**Bos taurus CFDP1, Craniofacial development protein 1**

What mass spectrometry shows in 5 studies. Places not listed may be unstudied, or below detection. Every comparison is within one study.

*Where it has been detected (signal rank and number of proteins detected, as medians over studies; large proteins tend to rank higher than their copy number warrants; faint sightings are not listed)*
  testis  no. 750 of 4400 (1 study)
  myoblasts  no. 2300 of 4800 (1 study)
  MDBK cells  no. 2000 of 3100 (1 study)
  MDBK cells (Bos taurus with Caprine alphaherpesvirus 1)  no. 2000 of 3100 (1 study)
  anterior pituitary  no. 2500 of 3800 (1 study)

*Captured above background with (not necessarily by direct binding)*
  anti-alpha4s pull-down vs OX8 control antibody pull-down — immunoprecipitates from bovine testis — 21x (n=4)